Title: PLPBP (Pyridoxal phosphate homeostasis protein), Homo sapiens [O94903] (entries 1 to 286 of 859)

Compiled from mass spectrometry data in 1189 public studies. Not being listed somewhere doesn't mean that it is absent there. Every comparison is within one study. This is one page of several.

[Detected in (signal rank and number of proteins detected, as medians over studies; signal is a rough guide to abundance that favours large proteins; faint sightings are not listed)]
- mammary xenograft tumor (Homo sapiens with Mus musculus); rank 140 of 8100 (1 study)
- MFM223 and MDA-MB-231 cells; rank 260 of 6900 (1 study)
- KG-1 cells; rank 320 of 6000 (1 study)
- stem cell-derived islets; rank 310 of 4700 (1 study)
- JJN-3 cells; rank 420 of 8400 (1 study)
- aortic smooth muscle cells; rank 480 of 5300 (1 study)
- VL-17A cells; rank 540 of 6100 (1 study)
- ME-1 cells; rank 580 of 5800 (1 study)
- KG-1a cells; rank 610 of 6000 (1 study)
- exocrine pancreas; rank 630 of 5800 (2 studies, 620 to 650)
- hESC-derived organoids; rank 720 of 7200 (1 study)
- cultured adipocytes; rank 660 of 6000 (1 study)
- Calu-3 cells (Homo sapiens with Severe acute respiratory syndrome coronavirus 2); rank 790 of 7400 (4 studies, 540 to 1400)
- mobilized peripheral blood CD34+ cells; rank 860 of 8300 (1 study)
- motor cortex; rank 530 of 3000 (1 study)
- LP-1 cells; rank 930 of 8100 (1 study)
- tumor-associated macrophages; rank 700 of 4700 (2 studies, 510 to 900)
- MM6 cells; rank 820 of 5900 (1 study)
- choroid plexus organoids; rank 860 of 6300 (1 study)
- IGROV1 cells; rank 780 of 5200 (1 study)
- MAST109 cells; rank 1000 of 8700 (1 study)
- iPSC-derived retinal pigment epithelium; rank 970 of 7600 (1 study)
- HEL cells; rank 830 of 5500 (1 study)
- pancreatic cancer cell lines; rank 660 of 3500 (1 study)
- KM12SM cells; rank 920 of 6700 (1 study)
- Mast97 cells; rank 1100 of 8700 (1 study)
- SKOV3-IP1 cells; rank 920 of 6300 (1 study)
- endometrium; rank 730 of 4000 (1 study)
- renal proximal tubular epithelial cells (Homo sapiens with BK polyomavirus); rank 1000 of 7500 (1 study)
- RS4;11 cells; rank 890 of 5800 (1 study)
- kidney endothelial cells; rank 1100 of 8500 (1 study)
- leukemic stem/progenitor cells; rank 1100 of 7800 (1 study)
- cardiac endothelial cells; rank 1100 of 8400 (1 study)
- lung endothelial cells; rank 1100 of 8500 (1 study)
- jejunal enterocytes; rank 950 of 6200 (1 study)
- SK-OV-3 cells; rank 710 of 3400 (6 studies, 440 to 1100)
- soleus muscle; rank 840 of 4700 (2 studies, 350 to 1300)
- NLF cells; rank 730 of 3600 (1 study)
- PL-21 cells; rank 930 of 5700 (1 study)
- MEG-01 cells; rank 1100 of 7300 (2 studies, 650 to 1500)
- brain endothelial cells; rank 1100 of 8500 (1 study)
- Mono-Mac-6 cells; rank 960 of 6000 (1 study)
- EOL-1 cells; rank 950 of 5900 (1 study)
- KCNR cells; rank 1200 of 8700 (1 study)
- jejunal enteroids; rank 1000 of 6700 (1 study)
- colorectal cancer organoids; rank 1000 of 6200 (3 studies, 440 to 2100)
- renal proximal tubular epithelial cells; rank 1100 of 7500 (1 study)
- liver endothelial cells; rank 1200 of 8400 (1 study)
- Ewing sarcoma xenograft tumors (Homo sapiens with Mus musculus); rank 950 of 5600 (1 study)
- microglia; rank 1100 of 7200 (1 study)
- SEM cells; rank 1200 of 8100 (1 study)
- Jurkat cells; rank 1000 of 6200 (17 studies, middle half 910 to 1200)
- MelJuSo cells; rank 1100 of 6700 (1 study)
- CA1 region of hippocampus; rank 950 of 5300 (1 study)
- SW1463 cells; rank 1200 of 8600 (1 study)
- iPSC-derived midbrain progenitor cells; rank 1100 of 6700 (1 study)
- iPSC-derived dopaminergic neurons; rank 1200 of 8800 (1 study)
- primary hepatocytes; rank 940 of 4900 (3 studies, 710 to 980)
- naive T cells; rank 980 of 5400 (1 study)
- KURAMOCHI cells; rank 960 of 5100 (1 study)
- iPSC-derived midbrain dopaminergic neurons; rank 1100 of 6800 (2 studies, 640 to 1600)
- tumor; rank 1100 of 6200 (1 study)
- Purkinje cells; rank 790 of 3400 (1 study)
- LS180 cells; rank 1400 of 11000 (1 study)
- memory T cells; rank 1000 of 5500 (1 study)
- KM12C cells; rank 1100 of 6800 (1 study)
- teratoma; rank 800 of 3400 (1 study)
- mature monocyte-derived dendritic cells; rank 850 of 3800 (1 study)
- endothelial colony forming cells; rank 1300 of 8300 (1 study)
- patient-derived tumoroids; rank 1100 of 6600 (1 study)
- neural stem cells; rank 1300 of 8400 (2 studies, 1200 to 1400)
- Calu-3 cells; rank 1200 of 7400 (2 studies, 580 to 1800)
- telencephalic organoids; rank 1100 of 5900 (1 study)
- chronic lymphocytic leukemia cells; rank 870 of 3800 (3 studies, 640 to 1100)
- MV4-11 cells; rank 1100 of 6300 (6 studies, 980 to 1900)
- H1299 cells; rank 1200 of 7300 (3 studies, 890 to 2300)
- aortic endothelial cells; rank 1100 of 6100 (2 studies, 1100 to 1200)
- DAOY cells; rank 1100 of 5900 (2 studies, 560 to 1600)
- blood outgrowth endothelial cells; rank 1300 of 8300 (1 study)
- CD4+CCR6+ T cells; rank 1000 of 5000 (1 study)
- CD34+ hematopoietic stem/progenitor cells; rank 1200 of 7000 (1 study)
- neural progenitor cells; rank 1200 of 7300 (3 studies, 1200 to 1500)
- OPM-2 cells; rank 1300 of 8100 (1 study)
- articular chondrocytes; rank 1200 of 7200 (1 study)
- PNT1A cells; rank 1100 of 5300 (1 study)
- CD8+ CAR-T cells; rank 1200 of 6400 (1 study)
- fibroblastic foci; rank 770 of 2700 (1 study)
- SIG-M5 cells; rank 1100 of 5800 (1 study)
- intestinal organoid monolayers (Homo sapiens with microbial community); rank 1200 of 6300 (1 study)
- UT-7 cells; rank 1100 of 5900 (1 study)
- CD4+ T cells; rank 1300 of 7700 (3 studies, 1100 to 3300)
- embryoid bodies; rank 1300 of 7200 (1 study)
- MOLM-13 cells; rank 1100 of 4800 (4 studies, 580 to 1600)
- CD3+ T cells; rank 840 of 3100 (1 study)
- RC-K8 cells; rank 1300 of 7800 (1 study)
- mature monocyte-derived dendritic cells (Homo sapiens with human herpesvirus 1); rank 930 of 3800 (1 study)
- left atrium; rank 1100 of 5300 (1 study)
- SW1990 cells; rank 1300 of 7000 (1 study)
- urothelial cells (Homo sapiens with BK polyomavirus); rank 1300 of 7500 (1 study)
- mature monocyte-derived dendritic cells (Homo sapiens with human herpesvirus 2); rank 950 of 3800 (1 study)
- differentiated neurons; rank 870 of 3200 (1 study)
- fibroblasts (Homo sapiens with human cytomegalovirus); rank 1300 of 6600 (1 study)
- menstrual blood-derived mesenchymal stem cells; rank 550 of 1300 (1 study)
- white matter; rank 790 of 2600 (5 studies, 680 to 1200)
- umbilical vein endothelial cells; rank 1200 of 5900 (3 studies, 630 to 2500)
- melanoma; rank 1400 of 7300 (3 studies, 1300 to 1800)
- kidney tubulointerstitium; rank 1300 of 6800 (1 study)
- substantia nigra; rank 1100 of 5000 (2 studies, 710 to 1500)
- iPSC-derived microglia; rank 1100 of 4800 (4 studies, 650 to 1300)
- hippocampus; rank 1000 of 4100 (4 studies, 890 to 1300)
- HUVEC; rank 1300 of 6300 (6 studies, 870 to 1700)
- aortic valve; rank 980 of 3800 (1 study)
- SW480 cells; rank 1300 of 6500 (9 studies, middle half 1200 to 1400)
- thyroid gland; rank 1000 of 4000 (3 studies, 960 to 1500)
- VCaP cells; rank 1300 of 6300 (2 studies, 1200 to 1400)
- conventional CD4+ T cells; rank 870 of 3000 (1 study)
- OCI-AML3 cells; rank 1100 of 4300 (3 studies, 950 to 2100)
- T-ALL cells; rank 1100 of 4800 (2 studies, 1000 to 1200)
- perirhinal cortex; rank 1100 of 4900 (1 study)
- monocyte-derived mature dendritic cells (Homo sapiens with Human alphaherpesvirus 1); rank 1000 of 3900 (1 study)
- regulatory T cells; rank 900 of 3100 (1 study)
- cerebral organoids; rank 1200 of 5700 (8 studies, middle half 1000 to 1700)
- entorhinal cortex; rank 1100 of 4800 (1 study)
- CD4+ CAR-T cells; rank 1200 of 5100 (1 study)
- neuroblastoma cells; rank 1000 of 3800 (1 study)
- OCI-AML2 cells; rank 1200 of 5200 (2 studies, 820 to 1500)
- THP-1 macrophages; rank 1000 of 4000 (10 studies, middle half 770 to 1100)
- SKM-1 cells; rank 1300 of 6000 (1 study)
- pancreatic tumor; rank 1500 of 8200 (2 studies, 1000 to 1900)
- pancreas; rank 980 of 3600 (6 studies, 340 to 1500)
- MOLT-4 cells; rank 1200 of 5600 (2 studies)
- OCI-AML5 cells; rank 1300 of 5900 (1 study)
- jejunal mucosa; rank 1300 of 6400 (1 study)
- low-grade serous ovarian carcinoma cell lines; rank 1200 of 5500 (1 study)
- A431 cells; rank 1300 of 6200 (4 studies, 1000 to 2400)
- peripheral blood mononuclear cells; rank 1300 of 5900 (5 studies, 750 to 2800)
- pheochromocytoma cells; rank 1000 of 3600 (1 study)
- lentoid bodies; rank 1600 of 8700 (1 study)
- SD-1 cells; rank 1300 of 5700 (1 study)
- ALL-SIL cells; rank 960 of 3300 (1 study)
- LX-2 cells; rank 1400 of 7300 (2 studies, 1200 to 1700)
- temporal cortex; rank 1200 of 4800 (2 studies, 1100 to 1300)
- colon cancer cells; rank 1300 of 6100 (1 study)
- retinal pigment epithelium; rank 1400 of 7100 (1 study)
- monocyte-derived mature dendritic cells; rank 1000 of 3900 (1 study)
- coronary artery endothelial cells; rank 1200 of 4700 (3 studies, 1000 to 1700)
- brain microvascular endothelial cells; rank 1200 of 5300 (3 studies, 1000 to 1400)
- bone marrow; rank 1000 of 3800 (2 studies, 950 to 1100)
- Ishikawa cells; rank 1200 of 5400 (2 studies, 1000 to 1500)
- kidney tubules; rank 1200 of 5000 (1 study)
- blood neutrophils; rank 1100 of 4000 (6 studies, 740 to 1700)
- pancreatic islets; rank 1200 of 4700 (3 studies, 880 to 1200)
- medulloblastoma tumor; rank 1500 of 8300 (1 study)
- pericytes (Homo sapiens with Severe acute respiratory syndrome coronavirus 2); rank 1400 of 6500 (1 study)
- neural stem cell spheroids; rank 880 of 2600 (1 study)
- exocrine pancreas parenchyma; rank 850 of 2500 (1 study)
- neuroepithelial stem cells; rank 980 of 3200 (1 study)
- OV81.2 cells; rank 1500 of 7200 (1 study)
- COR-L24 cells; rank 1600 of 8500 (1 study)
- urothelial cells; rank 1500 of 7500 (1 study)
- monocyte-derived macrophages; rank 1200 of 5000 (8 studies, middle half 740 to 1700)
- ABC-1 cells; rank 1000 of 3300 (1 study)
- OVCAR-8 cells; rank 1400 of 6000 (3 studies, 1200 to 1500)
- A2780 cells; rank 1400 of 6100 (4 studies, 1100 to 1600)
- lymphoma cell lines; rank 1700 of 9100 (1 study)
- ES-2 cells; rank 1200 of 4800 (1 study)
- AGS cells; rank 1300 of 5300 (3 studies, 1000 to 1400)
- iPSC-derived endothelial cells; rank 1400 of 6700 (1 study)
- U937 cells; rank 1300 of 5400 (6 studies, 580 to 2300)
- monocyte-derived mature dendritic cells (Homo sapiens with Human alphaherpesvirus 2); rank 1100 of 3900 (1 study)
- prefrontal cortex; rank 1600 of 8500 (1 study)
- parietal cortex; rank 1100 of 3700 (1 study)
- CaOV3 cells; rank 1300 of 5000 (1 study)
- RKO cells; rank 1300 of 5600 (8 studies, middle half 1200 to 1500)
- luminal progenitor cells; rank 1400 of 5800 (1 study)
- tonsil; rank 1100 of 3600 (2 studies, 930 to 1200)
- cancer cell lines; rank 1500 of 6900 (2 studies, 1100 to 1800)
- heart left ventricle; rank 1200 of 4300 (4 studies, 1000 to 1500)
- U1 cells (Homo sapiens with Human immunodeficiency virus 1); rank 1400 of 6400 (1 study)
- double-positive cells; rank 1400 of 5800 (1 study)
- MIA PaCa-2 cells; rank 1300 of 5200 (11 studies, middle half 1100 to 1600)
- 1321N1 cells; rank 1900 of 11000 (1 study)
- peripheral blood leukocytes; rank 1200 of 4100 (1 study)
- amygdala; rank 750 of 1700 (1 study)
- middle temporal gyrus; rank 1000 of 3200 (1 study)
- right atrium; rank 1300 of 5200 (2 studies, 1000 to 1600)
- pericytes (Homo sapiens with Human immunodeficiency virus 1 with Severe acute respiratory syndrome coronavirus 2); rank 1500 of 6500 (1 study)
- glioblastoma cells; rank 1300 of 5400 (4 studies, 990 to 2300)
- HL-60 cells; rank 1300 of 5400 (5 studies, 940 to 2300)
- HEL92.1.7 cells; rank 1400 of 5800 (1 study)
- thoracic aorta; rank 1500 of 6800 (1 study)
- prostate; rank 920 of 2500 (3 studies, 630 to 1500)
- subcutaneous adipose tissue; rank 1300 of 4800 (2 studies, 490 to 2000)
- medulloblastoma; rank 1600 of 7700 (2 studies, 1500 to 1700)
- induced neurons; rank 1500 of 6700 (4 studies, 340 to 1700)
- kidney cortex; rank 1300 of 4600 (2 studies, 1100 to 1400)
- 22Rv1 cells; rank 1300 of 5200 (7 studies, 940 to 3200)
- AML blasts; rank 1400 of 5800 (2 studies, 860 to 2000)
- brain; rank 1300 of 4700 (5 studies, 1100 to 1300)
- QBI-293 cells; rank 1600 of 7000 (1 study)
- MM.1S cells; rank 1400 of 5600 (8 studies, middle half 1300 to 1700)
- SNU-C5 cells (Homo sapiens with Escherichia coli); rank 1800 of 9100 (1 study)
- pancreatic ductal adenocarcinoma xenograft (Homo sapiens with Mus musculus); rank 1000 of 2800 (1 study)
- cerebral cortex; rank 1400 of 5500 (5 studies, 1100 to 1800)
- skin organoid epidermis; rank 1600 of 7100 (1 study)
- liver; rank 1300 of 4700 (19 studies, middle half 1100 to 1500)
- SET-2 cells; rank 1500 of 5900 (1 study)
- pancreatic β-like cell spheroids; rank 920 of 2400 (1 study)
- induced regulatory T cells; rank 1100 of 3500 (1 study)
- blood serum; rank 700 of 1300 (1 study)
- pancreatic neuroendocrine neoplasm; rank 1600 of 7000 (1 study)
- ML-2 cells; rank 1500 of 5800 (1 study)
- sensorimotor cortex; rank 1100 of 3200 (1 study)
- neutrophils; rank 1100 of 3100 (4 studies, 1000 to 1100)
- HAP1 cells; rank 1600 of 7100 (11 studies, middle half 1500 to 1900)
- THP-1 cells; rank 1400 of 5000 (16 studies, middle half 1000 to 1600)
- iPSC-derived cardiomyocytes; rank 1500 of 6100 (6 studies, 1100 to 2300)
- iPSC-derived macrophages; rank 1300 of 4500 (4 studies, 870 to 1800)
- Flp-In 293 cells; rank 1700 of 7700 (1 study)
- kidney; rank 1100 of 3100 (8 studies, middle half 860 to 1300)
- bone marrow leukemic blasts; rank 910 of 2200 (1 study)
- LS174T cells; rank 1300 of 4700 (2 studies, 1200 to 1500)
- SK-N-BE(2) cells; rank 1600 of 6600 (2 studies, 1200 to 2000)
- CD8+ T cell clones; rank 1000 of 2800 (1 study)
- RD cells; rank 1700 of 7700 (2 studies, 1600 to 1900)
- colon; rank 1300 of 4400 (7 studies, 540 to 1800)
- NB4 cells; rank 1400 of 4900 (2 studies, 1300 to 1400)
- B-ALL cells; rank 840 of 1800 (1 study)
- meningioma; rank 920 of 2100 (1 study)
- anterior lens capsule; rank 1500 of 5500 (1 study)
- SNU-C5 cells; rank 1800 of 8000 (1 study)
- dorsolateral prefrontal cortex; rank 1100 of 2800 (1 study)
- SeAx cells; rank 1200 of 3500 (1 study)
- Kasumi-1 cells; rank 1300 of 4500 (3 studies, 1200 to 1400)
- AML cells; rank 1500 of 5800 (4 studies, 570 to 3700)
- left ventricle; rank 1400 of 5000 (5 studies, 980 to 1700)
- dentate gyrus; rank 1400 of 4900 (1 study)
- lung adenocarcinoma cells; rank 1700 of 7100 (2 studies, 1500 to 1900)
- high-grade glioma; rank 1200 of 3500 (2 studies, 860 to 1500)
- HEK293 Flp-In cells; rank 1900 of 8400 (1 study)
- Hs68 cells; rank 690 of 1200 (1 study)
- A549 cells (Homo sapiens with Influenza A virus); rank 1700 of 7100 (4 studies, 1300 to 2800)
- pancreatic stroma; rank 910 of 2000 (1 study)
- hepatocytes; rank 1200 of 3500 (7 studies, 950 to 1300)
- pancreatic stellate cells; rank 1300 of 4200 (1 study)
- pluripotent stem cell-derived neurons; rank 1300 of 4100 (1 study)
- HFFF-TERT fibroblasts (Homo sapiens with human cytomegalovirus); rank 1500 of 5800 (1 study)
- colorectal adenoma; rank 1500 of 5200 (2 studies, 1200 to 1800)
- hippocampal graft (Homo sapiens with Mus musculus); rank 1800 of 7600 (1 study)
- cervical squamous cell carcinoma cells; rank 1600 of 6300 (1 study)
- SH-SY5Y cells; rank 1800 of 7500 (13 studies, middle half 1600 to 2400)
- red blood cells; rank 610 of 880 (2 studies, 590 to 640)
- NIH:OVCAR-3 cells; rank 1400 of 4900 (1 study)
- stem cell-derived cardiomyocyte aggregates; rank 1300 of 4000 (1 study)
- Ramos cells; rank 1400 of 4500 (5 studies, 1100 to 1800)
- brain organoids (Homo sapiens with Oropouche virus); rank 1500 of 5200 (1 study)
- PC-3 cells; rank 1700 of 6400 (9 studies, middle half 1500 to 2100)
- skin-derived mast cells; rank 1300 of 4100 (1 study)
- HepG2 cells; rank 1600 of 6000 (20 studies, middle half 1100 to 2100)
- EBC-1 cells; rank 1500 of 5000 (2 studies, 1300 to 1600)
- cartilage chondrocytes; rank 1200 of 3100 (1 study)
- KBM-7 cells; rank 1800 of 7500 (1 study)
- P12-ICHIKAWA cells; rank 1200 of 3300 (1 study)
- infrarenal aorta; rank 1000 of 2300 (1 study)
- neurons; rank 1600 of 5800 (1 study)
- HMy2.C1R cells; rank 1800 of 7700 (1 study)
- CCRF-CEM cells; rank 1300 of 3600 (1 study)
- thymus; rank 1200 of 3100 (1 study)
- rectal cancer; rank 1300 of 4000 (1 study)
- T cells; rank 1300 of 3700 (7 studies, 840 to 2100)
- HaCaT cells; rank 1600 of 5800 (5 studies, 1300 to 2500)
- lung microvascular endothelial cells; rank 1400 of 4600 (1 study)
- premotor cortex; rank 1300 of 3700 (1 study)
- AMO-1 cells; rank 1300 of 3900 (2 studies, 990 to 1700)
- NCI-H929 cells; rank 2000 of 8500 (1 study)
- LS1034 cells; rank 1900 of 7900 (1 study)
- H1792 cells; rank 1100 of 2900 (1 study)
- right atrial appendage; rank 1300 of 3900 (1 study)
- gastric cancer cell lines; rank 1800 of 7500 (1 study)
- intermediate monocytes; rank 1400 of 4100 (1 study)
- lung; rank 1400 of 4000 (8 studies, middle half 1100 to 1500)
- liver metastasis; rank 1800 of 7000 (1 study)
- RERF-LC-KJ cells; rank 1200 of 3300 (1 study)
- KARPAS-45 cells; rank 1200 of 3400 (1 study)
- DU145 cells; rank 1700 of 6200 (2 studies, 1400 to 2000)
- frontal cortex; rank 1300 of 3500 (6 studies, 860 to 1500)